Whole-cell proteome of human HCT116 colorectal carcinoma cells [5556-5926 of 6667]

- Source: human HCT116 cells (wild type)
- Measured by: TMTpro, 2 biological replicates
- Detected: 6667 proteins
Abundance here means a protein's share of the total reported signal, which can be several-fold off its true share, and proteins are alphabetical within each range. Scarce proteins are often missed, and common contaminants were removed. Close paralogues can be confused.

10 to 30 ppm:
- AAMDC Mth938 domain-containing protein
- ABCB8 Mitochondrial potassium channel ATP-binding subunit
- ACTR1B Beta-centractin
- ACTR6 Actin-related protein 6
- AGPAT1 1-acyl-sn-glycerol-3-phosphate acyltransferase alpha
- AGTRAP Type-1 angiotensin II receptor-associated protein
- AKAP10 A-kinase anchor protein 10, mitochondrial
- ALDH3B1 Aldehyde dehydrogenase family 3 member B1
- ALKBH1 Nucleic acid dioxygenase ALKBH1
- AP1S2 AP-1 complex subunit sigma-2
- APBB1 Amyloid beta precursor protein binding family B member 1
- ARL8A ADP-ribosylation factor-like protein 8A
- ARMC7 Armadillo repeat-containing protein 7
- ATG13 Autophagy-related protein 13
- ATP6V1F V-type proton ATPase subunit F
- ATXN1L Ataxin-1-like
- ATXN7L3B Ataxin-7-like protein 3B
- AURKA Aurora kinase A
- BAP1 Ubiquitin carboxyl-terminal hydrolase BAP1
- BLMH Bleomycin hydrolase
- BORCS7 BLOC-1-related complex subunit 7
- BTD Biotinidase
- C11orf54 Ester hydrolase C11orf54
- C1orf50 Uncharacterized protein C1orf50
- C5orf24 UPF0461 protein C5orf24
- C8orf33 UPF0488 protein C8orf33
- CA8 Carbonic anhydrase-related protein
- CALCOCO1 Calcium-binding and coiled-coil domain-containing protein 1
- CAPN15 Calpain-15
- CARNMT1 Carnosine N-methyltransferase
- CCN1 CCN family member 1
- CDC37L1 Hsp90 co-chaperone Cdc37-like 1
- CDC42EP1 Cdc42 effector protein 1
- CDS1 Phosphatidate cytidylyltransferase 1
- CENPI Centromere protein I
- CENPT Centromere protein T
- CHKA Choline kinase alpha
- CHM Rab proteins geranylgeranyltransferase component A 1
- CHMP1B Charged multivesicular body protein 1b
- CHST14 Carbohydrate sulfotransferase 14
- CIAO3 Cytosolic iron-sulfur assembly component 3
- CLCN7 H(+)/Cl(-) exchange transporter 7
- COMMD9 COMM domain-containing protein 9
- COPRS Coordinator of PRMT5 and differentiation stimulator
- CPNE8 Copine-8
- CRADD Death domain-containing protein CRADD
- CROCC Rootletin
- CRYM Ketimine reductase mu-crystallin
- CSGALNACT2 Chondroitin sulfate N-acetylgalactosaminyltransferase 2
- CSNK1E Casein kinase I isoform epsilon
- CUEDC1 CUE domain-containing protein 1
- CYTH1 Cytohesin-1
- DCTN6 Dynactin subunit 6
- DDA1 DET1- and DDB1-associated protein 1
- DDX11 ATP-dependent DNA helicase DDX11
- DENND2D DENN domain-containing protein 2D
- DHX33 ATP-dependent RNA helicase DHX33
- DIP2A Disco-interacting protein 2 homolog A
- DPYSL4 Dihydropyrimidinase-related protein 4
- DROSHA Ribonuclease 3
- DSTYK Dual serine/threonine and tyrosine protein kinase
- DYNLT3 Dynein light chain Tctex-type 3
- EMC3 ER membrane protein complex subunit 3
- EPG5 Ectopic P granules protein 5 homolog
- ERCC1 DNA excision repair protein ERCC-1
- FADD FAS-associated death domain protein
- FAM89A Protein FAM89A
- FBXL8 F-box/LRR-repeat protein 8
- FHL3 Four and a half LIM domains protein 3
- FMC1 Protein FMC1 homolog
- FOXO3 Forkhead box protein O3
- FOXP1 Forkhead box protein P1
- FPGS Folylpolyglutamate synthase, mitochondrial
- FRMD8 FERM domain-containing protein 8
- FZR1 Fizzy-related protein homolog
- GABARAP Gamma-aminobutyric acid receptor-associated protein
- GALM Galactose mutarotase
- GATA3 Trans-acting T-cell-specific transcription factor GATA-3
- GK Glycerol kinase
- GMIP GEM-interacting protein
- GMNN Geminin
- GPRIN1 G protein-regulated inducer of neurite outgrowth 1
- GPSM1 G-protein-signaling modulator 1
- GPX4 Phospholipid hydroperoxide glutathione peroxidase GPX4
- GRM1 Metabotropic glutamate receptor 1
- HDAC7 Histone deacetylase 7
- HPS6 BLOC-2 complex member HPS6
- IDNK Probable gluconokinase
- IFT52 Intraflagellar transport protein 52 homolog
- IFT81 Intraflagellar transport protein 81 homolog
- IGF1R Insulin-like growth factor 1 receptor
- IGSF8 Immunoglobulin superfamily member 8
- IMPA2 Inositol monophosphatase 2
- INIP SOSS complex subunit C
- INPP4A Inositol polyphosphate-4-phosphatase type I A
- JMJD7 Bifunctional peptidase and (3S)-lysyl hydroxylase JMJD7
- JUN Transcription factor Jun
- KBTBD2 Kelch repeat and BTB domain-containing protein 2
- KCT2 Keratinocyte-associated transmembrane protein 2
- KCTD15 BTB/POZ domain-containing protein KCTD15
- KDM2B Lysine-specific demethylase 2B
- KDM3A Lysine-specific demethylase 3A
- KIAA1191 Putative monooxygenase p33MONOX
- KLHL20 Kelch-like protein 20
- KPNA5 Importin subunit alpha-6
- LAMA5 Laminin subunit alpha-5
- LIN52 Protein lin-52 homolog
- LMBR1 Limb region 1 protein homolog
- MAGED1 Melanoma-associated antigen D1
- MAN2B1 Lysosomal alpha-mannosidase
- MAP7D3 MAP7 domain-containing protein 3
- MARK3 MAP/microtubule affinity-regulating kinase 3
- MED13 Mediator of RNA polymerase II transcription subunit 13
- MED18 Mediator of RNA polymerase II transcription subunit 18
- MELTF Melanotransferrin
- MGAT5 Alpha-1,6-mannosylglycoprotein 6-beta-N-acetylglucosaminyltransferase A
- MGRN1 E3 ubiquitin-protein ligase MGRN1
- MIEF1 Mitochondrial dynamics protein MIEF1
- MLKL Mixed lineage kinase domain-like protein
- MLLT6 Protein AF-17
- MLX Max-like protein X
- MOCOS Molybdenum cofactor sulfurase
- MPG DNA-3-methyladenine glycosylase
- MPZL1 Myelin protein zero-like protein 1
- MRPS24 Small ribosomal subunit protein uS3m
- MSRB2 Methionine-R-sulfoxide reductase B2, mitochondrial
- MT2A Metallothionein-2
- MTF2 Metal-response element-binding transcription factor 2
- MTFP1 Mitochondrial fission process protein 1
- MTO1 5-taurinomethyluridine-[tRNA] synthase subunit MTO1, mitochondrial
- MTRR Methionine synthase reductase
- N4BP2 NEDD4-binding protein 2
- NAA40 N-alpha-acetyltransferase 40
- NABP2 SOSS complex subunit B1
- NADSYN1 Glutamine-dependent NAD(+) synthetase
- NAGA Alpha-N-acetylgalactosaminidase
- NDEL1 Nuclear distribution protein nudE-like 1
- NEPRO Nucleolus and neural progenitor protein
- NFX1 Transcriptional repressor NF-X1
- NOTCH3 Neurogenic locus notch homolog protein 3
- NSMCE2 E3 SUMO-protein ligase NSE2
- NTSR1 Neurotensin receptor type 1
- NUDT15 Nucleotide triphosphate diphosphatase NUDT15
- OBI1 ORC ubiquitin ligase 1
- ORC6 Origin recognition complex subunit 6
- ORMDL1 ORM1-like protein 1
- P3H4 Endoplasmic reticulum protein SC65
- PAFAH2 Platelet-activating factor acetylhydrolase 2, cytoplasmic
- PAXIP1 PAX-interacting protein 1
- PBX2 Pre-B-cell leukemia transcription factor 2
- PCMTD1 Protein-L-isoaspartate O-methyltransferase domain-containing protein 1
- PDK2 [Pyruvate dehydrogenase (acetyl-transferring)] kinase isozyme 2, mitochondrial
- PDZD11 PDZ domain-containing protein 11
- PECR Peroxisomal trans-2-enoyl-CoA reductase
- PEX2 Peroxisome biogenesis factor 2
- PFKFB4 6-phosphofructo-2-kinase/fructose-2,6-bisphosphatase 4
- PHACTR4 Phosphatase and actin regulator 4
- PHRF1 PHD and RING finger domain-containing protein 1
- PIGG GPI ethanolamine phosphate transferase 2, catalytic subunit
- PIGQ Phosphatidylinositol N-acetylglucosaminyltransferase subunit Q
- PIGU GPI-anchor transamidase component PIGU
- PKD2 Polycystin-2
- PLEKHA6 Pleckstrin homology domain-containing family A member 6
- PLEKHA7 Pleckstrin homology domain-containing family A member 7
- PLGRKT Plasminogen receptor (KT)
- PLXNA3 Plexin-A3
- POP5 Ribonuclease P/MRP protein subunit POP5
- PPHLN1 Periphilin-1
- PPOX Protoporphyrinogen oxidase
- PPP1R13B Apoptosis-stimulating of p53 protein 1
- PPP1R35 Protein phosphatase 1 regulatory subunit 35
- PPP1R9A Neurabin-1
- PPP2R3A Serine/threonine-protein phosphatase 2A regulatory subunit B'' subunit alpha
- PROCR Endothelial protein C receptor
- PRR12 Proline-rich protein 12
- PRTFDC1 Phosphoribosyltransferase domain-containing protein 1
- PSTPIP2 Proline-serine-threonine phosphatase-interacting protein 2
- PTEN Phosphatidylinositol 3,4,5-trisphosphate 3-phosphatase and dual-specificity protein phosphatase PTEN
- PTPN13 Tyrosine-protein phosphatase non-receptor type 13
- PTPN14 Tyrosine-protein phosphatase non-receptor type 14
- R3HCC1L Coiled-coil domain-containing protein R3HCC1L
- RAB5IF GEL complex subunit OPTI
- RAB6B Ras-related protein Rab-6B
- RABL2B Rab-like protein 2B
- RAD51D DNA repair protein RAD51 homolog 4
- RAP1A Ras-related protein Rap-1A
- RARA Retinoic acid receptor alpha
- RBCK1 RanBP-type and C3HC4-type zinc finger-containing protein 1
- RBM3 RNA-binding protein 3
- RHOBTB3 Rho-related BTB domain-containing protein 3
- RHOC Rho-related GTP-binding protein RhoC
- RHOF Rho-related GTP-binding protein RhoF
- RNF220 E3 ubiquitin-protein ligase RNF220
- RPL37 Large ribosomal subunit protein eL37
- RPS6KB2 Ribosomal protein S6 kinase beta-2
- RTN2 Reticulon-2
- SAMD8 Sphingomyelin synthase-related protein 1
- SC5D Lathosterol oxidase
- SCML2 Sex comb on midleg-like protein 2
- SERINC3 Serine incorporator 3
- SH3BP2 SH3 domain-binding protein 2
- SHARPIN Sharpin
- SHROOM3 Protein Shroom3
- SIKE1 Suppressor of IKBKE 1
- SINHCAF SIN3-HDAC complex-associated factor
- SIRPA Tyrosine-protein phosphatase non-receptor type substrate 1
- SLC12A4 Solute carrier family 12 member 4
- SLC16A7 Monocarboxylate transporter 2
- SLC26A6 Solute carrier family 26 member 6
- SLC39A11 Zinc transporter ZIP11
- SLC7A1 High affinity cationic amino acid transporter 1
- SNX14 Sorting nexin-14
- SORBS1 Sorbin and SH3 domain-containing protein 1
- SPTB Spectrin beta chain, erythrocytic
- SS18 Protein SSXT
- SSR3 Translocon-associated protein subunit gamma
- STK32C Serine/threonine-protein kinase 32C
- STX17 Syntaxin-17
- STXBP4 Syntaxin-binding protein 4
- SYTL1 Synaptotagmin-like protein 1
- TADA1 Transcriptional adapter 1
- TAF6L TAF6-like RNA polymerase II p300/CBP-associated factor-associated factor 65 kDa subunit 6L
- TANGO6 Transport and Golgi organization protein 6 homolog
- TCF7L2 Transcription factor 7-like 2
- TCIRG1 V-type proton ATPase 116 kDa subunit a 3
- TERT Telomerase reverse transcriptase
- TGFBR1 TGF-beta receptor type-1
- TIA1 Cytotoxic granule associated RNA binding protein TIA1
- TIFA TRAF-interacting protein with FHA domain-containing protein A
- TMED3 Transmembrane emp24 domain-containing protein 3
- TMEM223 Transmembrane protein 223
- TMEM41A Transmembrane protein 41A
- TMX2 Thioredoxin-related transmembrane protein 2
- TNIP1 TNFAIP3-interacting protein 1
- TOMM20 Mitochondrial import receptor subunit TOM20 homolog
- TPCN1 Two pore channel protein 1
- TPRA1 Transmembrane protein adipocyte-associated 1
- TPRG1L Tumor protein p63-regulated gene 1-like protein
- TRADD Tumor necrosis factor receptor type 1-associated DEATH domain protein
- TRAFD1 TRAF-type zinc finger domain-containing protein 1
- TRAPPC10 Trafficking protein particle complex subunit 10
- TRAPPC5 Trafficking protein particle complex subunit 5
- TRIM59 Tripartite motif-containing protein 59
- TSC2 Tuberin
- TTC17 Tetratricopeptide repeat protein 17
- TTC21B Tetratricopeptide repeat protein 21B
- TUBE1 Tubulin epsilon chain
- TXNRD3 Thioredoxin reductase 3
- UBE2F NEDD8-conjugating enzyme UBE2F
- USP25 Ubiquitin carboxyl-terminal hydrolase 25
- USP42 Ubiquitin carboxyl-terminal hydrolase 42
- VEZF1 Vascular endothelial zinc finger 1
- WDR62 WD repeat-containing protein 62
- WRAP73 WD repeat-containing protein WRAP73
- WWC1 Protein KIBRA
- WWOX WW domain-containing oxidoreductase
- XYLB Xylulose kinase
- ZBTB20 Zinc finger and BTB domain-containing protein 20
- ZFAND3 AN1-type zinc finger protein 3
- ZFYVE21 Zinc finger FYVE domain-containing protein 21
- ZMAT2 Zinc finger matrin-type protein 2
- ZMYND11 Zinc finger MYND domain-containing protein 11
- ZNF14 Zinc finger protein 14
- ZNF24 Zinc finger protein 24
- ZNF384 Zinc finger protein 384
- ZNF574 Zinc finger protein 574
- ZNF830 Zinc finger protein 830

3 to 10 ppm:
- AJUBA LIM domain-containing protein ajuba
- ALG3 Dol-P-Man:Man(5)GlcNAc(2)-PP-Dol alpha-1,3-mannosyltransferase
- ALKBH4 Alpha-ketoglutarate-dependent dioxygenase alkB homolog 4
- AMFR E3 ubiquitin-protein ligase AMFR
- AMMECR1L AMMECR1-like protein
- ANKRD40 Ankyrin repeat domain-containing protein 40
- ARHGEF35 Rho guanine nucleotide exchange factor 35
- AURKB Aurora kinase B
- BLTP1 Bridge-like lipid transfer protein family member 1
- BOLA1 BolA-like protein 1
- CARD19 Caspase recruitment domain-containing protein 19
- CASP9 Caspase-9
- CCP110 Centriolar coiled-coil protein of 110 kDa
- CDCA3 Cell division cycle-associated protein 3
- CDK18 Cyclin-dependent kinase 18
- CFAP418 Cilia- and flagella-associated protein 418
- CGNL1 Cingulin-like protein 1
- CHPF2 Chondroitin sulfate glucuronyltransferase
- CIC Protein capicua homolog
- COMMD7 COMM domain-containing protein 7
- CREB1 Cyclic AMP-responsive element-binding protein 1
- CSNK1D Casein kinase I isoform delta
- CTIF CBP80/20-dependent translation initiation factor
- CXXC1 CXXC-type zinc finger protein 1
- DYRK1A Dual specificity tyrosine-phosphorylation-regulated kinase 1A
- ELF1 ETS-related transcription factor Elf-1
- FAM241A Uncharacterized protein FAM241A
- FAM241B Protein FAM241B
- FHIP1B FHF complex subunit HOOK-interacting protein 1B
- FMNL1 Formin-like protein 1
- GSE1 Genetic suppressor element 1
- GTF3C6 General transcription factor 3C polypeptide 6
- GTSF1 Gametocyte-specific factor 1
- HSD17B7 3-keto-steroid reductase/17-beta-hydroxysteroid dehydrogenase 7
- ICE1 Little elongation complex subunit 1
- IFT22 Intraflagellar transport protein 22 homolog
- IFT88 Intraflagellar transport protein 88 homolog
- INPP5B Type II inositol 1,4,5-trisphosphate 5-phosphatase
- ISCA1 Iron-sulfur cluster assembly 1 homolog, mitochondrial
- KCTD5 BTB/POZ domain-containing protein KCTD5
- L3MBTL2 Lethal(3)malignant brain tumor-like protein 2
- LDAH Lipid droplet-associated hydrolase
- LETMD1 LETM1 domain-containing protein 1
- MARCHF6 E3 ubiquitin-protein ligase MARCHF6
- MASTL Serine/threonine-protein kinase greatwall
- METTL25 Probable methyltransferase-like protein 25
- MFF Mitochondrial fission factor
- MPV17 Mitochondrial inner membrane protein Mpv17
- MRPL18 Large ribosomal subunit protein uL18m
- MTBP Mdm2-binding protein
- MYSM1 Deubiquitinase MYSM1
- NCOA6 Nuclear receptor coactivator 6
- NFKBIE NF-kappa-B inhibitor epsilon
- NFRKB Nuclear factor related to kappa-B-binding protein
- NR3C1 Glucocorticoid receptor
- NSMAF Protein FAN
- NT5C3B 7-methylguanosine phosphate-specific 5'-nucleotidase
- OPHN1 Oligophrenin-1
- PANK2 Pantothenate kinase 2, mitochondrial
- PCDH1 Protocadherin-1
- PDE2A cGMP-dependent 3',5'-cyclic phosphodiesterase
- PHC3 Polyhomeotic-like protein 3
- PLA2G15 Lysosomal phospholipase A and acyltransferase
- POLR2M DNA-directed RNA polymerase II subunit GRINL1A
- PREX2 Phosphatidylinositol 3,4,5-trisphosphate-dependent Rac exchanger 2 protein
- RAB4A Ras-related protein Rab-4A
- RALGAPA2 Ral GTPase-activating protein subunit alpha-2
- RETREG3 Reticulophagy regulator 3
- RNF41 E3 ubiquitin-protein ligase NRDP1
- RPL26 Large ribosomal subunit protein uL24
- RPP25 Ribonuclease P protein subunit p25
- RTN4RL2 Reticulon-4 receptor-like 2
- SEC14L1 SEC14-like protein 1
- SETD9 SET domain-containing protein 9
- SKA2 Spindle and kinetochore-associated protein 2
- SLC35A3 UDP-N-acetylglucosamine transporter
- SLC35C1 GDP-fucose transporter 1
- SLC39A7 Zinc transporter SLC39A7
- SMAD5 Mothers against decapentaplegic homolog 5
- SMG9 Nonsense-mediated mRNA decay factor SMG9
- SNX15 Sorting nexin-15
- SNX19 Sorting nexin-19
- SOCS6 Suppressor of cytokine signaling 6
- SRGAP1 SLIT-ROBO Rho GTPase-activating protein 1
- STX4 Syntaxin-4
- STYX Serine/threonine/tyrosine-interacting protein
- SUFU Suppressor of fused homolog
- SYK Tyrosine-protein kinase SYK
- SZT2 KICSTOR complex protein SZT2
- TBC1D2B TBC1 domain family member 2B
- TCF12 Transcription factor 12
- TIMM29 Mitochondrial import inner membrane translocase subunit Tim29
- TIMMDC1 Complex I assembly factor TIMMDC1, mitochondrial
- TMEM126B Complex I assembly factor TMEM126B, mitochondrial
- TMEM168 Transmembrane protein 168
- TMEM230 Transmembrane protein 230
- TRAPPC1 Trafficking protein particle complex subunit 1
- TXNL4B Thioredoxin-like protein 4B
- ULBP2 UL16-binding protein 2
- VASN Vasorin
- VPS37C Vacuolar protein sorting-associated protein 37C
- WASHC3 WASH complex subunit 3
- WDR20 WD repeat-containing protein 20
- WDR83 WD repeat domain-containing protein 83